**PE 18:1_18:4**

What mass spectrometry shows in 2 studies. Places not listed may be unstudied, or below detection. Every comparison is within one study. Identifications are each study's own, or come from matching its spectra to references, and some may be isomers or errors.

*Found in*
  MCF-7 cells (Homo sapiens)  1 study
  A549 cells (Homo sapiens)  1 study

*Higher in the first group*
  doxycycline vs no doxycycline, full-length NRF2 construct — human A549 lung cancer cells with doxycycline-inducible NRF2 shRNA and rescue construct — 1.9-fold (n=4)